## CELE_W01D2.1 Ribosomal protein L37, Caenorhabditis elegans

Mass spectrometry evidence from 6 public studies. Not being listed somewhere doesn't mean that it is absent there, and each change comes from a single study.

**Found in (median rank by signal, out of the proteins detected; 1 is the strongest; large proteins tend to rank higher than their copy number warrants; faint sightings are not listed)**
  gonad; rank 150 of 2700 (1 study)
  whole body; rank 200 of 4700 (3 studies, 200 to 1100)
  intestine; rank 260 of 1800 (1 study)
  young adult; rank 1600 of 5400 (1 study)

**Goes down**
  whole L1 larvae of Caenorhabditis elegans (wild type N2); UV-B (60 mJ/cm2, 6 h) vs mock treatment: 1.8-fold (n=5)
  whole L1 larvae of Caenorhabditis elegans lin-52(n771) mutants; UV-B (60 mJ/cm2, 6 h) vs mock treatment: 1.7-fold (n=5)
  whole adult C. elegans worms; day 5 vs day 1 of adulthood, wild type: 3.1-fold (n=4)
  whole adult C. elegans worms; day 15 vs day 1 of adulthood, wild type: 2.9-fold (n=4)
  whole adult C. elegans worms; daf-2(e1370) vs wild type, both at day 15 of adulthood: 2.2-fold (n=4)